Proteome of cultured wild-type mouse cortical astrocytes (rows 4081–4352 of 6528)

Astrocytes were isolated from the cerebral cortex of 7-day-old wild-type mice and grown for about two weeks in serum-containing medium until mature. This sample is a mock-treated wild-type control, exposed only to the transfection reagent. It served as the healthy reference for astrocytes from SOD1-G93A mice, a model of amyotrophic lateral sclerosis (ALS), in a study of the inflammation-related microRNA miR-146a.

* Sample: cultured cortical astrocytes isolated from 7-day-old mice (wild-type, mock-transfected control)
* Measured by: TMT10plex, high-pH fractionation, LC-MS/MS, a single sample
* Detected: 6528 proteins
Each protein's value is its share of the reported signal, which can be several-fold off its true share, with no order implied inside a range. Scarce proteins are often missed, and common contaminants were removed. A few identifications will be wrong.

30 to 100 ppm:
* AASS
* Abhd6
* ACBD5
* Acy3
* Adar
* Akap1
* Akr1b8
* ALAS1
* Amfr
* Ankrd40
* Arhgap25
* ATP5D
* Atp5mk
* ATP6AP1
* ATP9A
* Babam1
* BACE2
* Birc5
* BLM
* Bri3bp
* C2CD5
* Cacna2d1
* CASC4
* Cbs
* Ccdc124
* Ccdc90b
* Ccnd3
* Cd81
* Cdkn1a
* Cdo1
* CDS2
* CERS4
* Cfap20
* Cfap298
* CHPF2
* CHTOP
* Clpp
* Cmip
* Colec12
* Commd9
* Cox15
* COX7A2L
* Cox7c
* Crb2
* Creb1
* CREBBP
* Ctso
* Daglb
* Dapk1
* Ddx20
* Degs1
* Dgki
* Dnaaf3
* Dph5
* Dtd1
* DUSP3
* Dym
* DYRK1A
* Eif2b2
* Eif2d
* Elmod2
* Elp5
* ELP6
* Emp2
* ERI1
* Exoc6b
* Exog
* Fam120b
* FAM98C
* Fanci
* Fbxo3
* FBXO44
* FES
* Fkbp1a
* Fkbp2
* Fsd1
* Fyn
* Gan
* Gga2
* Ggta1
* GNG12
* Golga7
* GTF2A2
* Gtf2e2
* H3f3a
* Hace1
* Hcls1
* Hdgfl3
* Hid1
* Hira
* Hmgb3
* Hras
* Htatip2
* Htra2
* Iah1
* Ibtk
* Igbp1
* Igfbp5
* IGFBP7
* Il1rn
* INPP4A
* Ints4
* Ints5
* Itfg1
* KHK
* KLHL22
* KRR1
* Kyat3
* LIAS
* Lmf1
* LSM4
* Ltbp3
* Lyrm4
* Lzic
* Maged1
* Map3k3
* MARS2
* Masp1
* MED25
* Mgmt
* Mical2
* Mif
* MINK1
* MOCS2
* Morf4l2
* Mrpl41
* Mrpl53
* Mrpl58
* Mtmr10
* Mtmr11
* Myd88
* Nars2
* NCAPD3
* Ncbp3
* Ndufa3
* Ndufa8
* NFU1
* Nipsnap1
* Nkiras2
* Ntmt1
* Nubp1
* Nubp2
* NUMB
* Nup43
* Ogfr
* Oma1
* Orc3
* Otud6b
* P3h2
* Pacs1
* PALD1
* PAM
* Pamr1
* PANK3
* Patl1
* PCBP4
* Pcif1
* PDE5A
* PHF8
* PIGX
* Pih1d1
* Pkp2
* PLEKHA5
* Pnkd
* Pnpla7
* Polr3e
* Ppp1r37
* PPP3CB
* Prex2
* Prkce
* Prpf38a
* Prps1l3
* PRPSAP1
* Psmd10
* Ptbp2
* Pten
* PXDC1
* Q6PIU9
* Q8BN57
* Qtrt2
* RAB5B
* Rab9
* RABEPK
* Rabggtb
* Rad1
* RBBP9
* RBM42
* RBM47
* Rbx1
* Rer1
* Rhbdf1
* Rhot2
* RIC1
* Rngtt
* RPE
* Rplp2
* Rps15
* Rtf2
* Rtkn
* RTN4IP1
* Sat2
* Scamp5
* Sec14l1
* SERHL
* SF3A2
* Sf3b4
* SH3BGR
* Siae
* Slc17a5
* Slc25a51
* Slc35b2
* Slc39a12
* SLCO1C1
* Slu7
* Smarcb1
* Smarce1
* Smpd3
* Smurf2
* SNCG
* Snrpb2
* Snrpf
* SNX14
* Snx33
* Stim2
* STXBP5
* Tagln3
* TBC1D13
* Tbc1d22a
* Tbc1d2b
* Tcaf2
* TCOF1
* TDP1
* Them4
* Tial1
* Timm21
* TLK2
* Tmem47
* Tmx4
* Trip13
* Trpv2
* TYK2
* UBAP2
* Ube2g1
* Ubqln1
* Ubqln2
* UBR7
* UBXN7
* UFM1
* Ugt1a6
* Upp1
* UXS1
* VPS25
* Vrk1
* Vwa3a
* WBSCR27
* WDR4
* WDR62
* Wdr73
* Xxylt1
* ZC3H11A
* Zc3h14
* ZC3H18
* ZC3HC1
* Zcchc24
* Zdhhc6
* ZEB2
* Zfand1
* Zfp800
* ZFPL1
* Znf512
* Zswim8
* Zwint